## Danio rerio pebp1 – Phosphatidylethanolamine binding protein [Q6NYS4]

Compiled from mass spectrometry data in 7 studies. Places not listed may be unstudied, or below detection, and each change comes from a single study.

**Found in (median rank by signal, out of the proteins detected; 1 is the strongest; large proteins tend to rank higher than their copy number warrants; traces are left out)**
- eye	no. 320 of 2700 (1 study)
- ventricle	no. 690 of 5000 (1 study)
- atrium	no. 800 of 5300 (1 study)
- tectum and habenula	no. 350 of 720 (1 study)
- telencephalon	no. 380 of 700 (1 study)
- embryo	no. 1000 of 3800 (1 study)
- sperm	no. 1700 of 4700 (1 study)
- larval trunk	no. 2600 of 5700 (1 study)

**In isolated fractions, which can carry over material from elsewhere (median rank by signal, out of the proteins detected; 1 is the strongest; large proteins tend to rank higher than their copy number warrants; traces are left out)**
- lens, cortex	no. 200 of 1600 (1 study)
- lens, nucleus	no. 250 of 1500 (1 study)